## FAST kinase domain-containing protein 1, mitochondrial (Fastkd1), Mus musculus

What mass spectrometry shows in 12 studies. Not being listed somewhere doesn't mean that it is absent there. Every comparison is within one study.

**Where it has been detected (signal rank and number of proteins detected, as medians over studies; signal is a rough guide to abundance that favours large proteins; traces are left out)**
- fetal liver HSPCs — #1400 of 3800 (1 study)
- pluripotent stem cells — #3700 of 7000 (1 study)
- embryonic fibroblasts — #4800 of 9000 (1 study)
- colon epithelium (Mus musculus with Citrobacter rodentium) — #4100 of 6300 (1 study)
- spermatogonia — #4900 of 7300 (1 study)
- MIN6 cells — #5300 of 8300 (1 study)
- colon epithelial cells — #5100 of 7700 (1 study)
- IMG microglial cells — #5500 of 8100 (1 study)
- hepatoma cells — #5600 of 8600 (1 study)

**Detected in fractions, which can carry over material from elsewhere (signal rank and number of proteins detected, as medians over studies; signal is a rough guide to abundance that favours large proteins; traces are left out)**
- pluripotent stem cells, chromatin — #1400 of 5600 (1 study)

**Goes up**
- primary B cells from mouse lymph nodes; activated vs naive: quantified only in Activated control (n=3)
- liver of mice; liver-specific Lonp1 knockout vs wild type: 5.4× (n=3)
- sorted male germ cells from mouse testis; zygotene vs leptotene spermatocytes: quantified only in Zygotene (n=3)

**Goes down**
- EpCAM+ colonic epithelial cells sorted from distal colon of C57BL/6 mice; C. rodentium-attached vs non-attached cells, wild-type infection at 6 dpi: 1.4× (n=3)
- sorted male germ cells from mouse testis; early pachytene vs zygotene spermatocytes: 2× (n=3)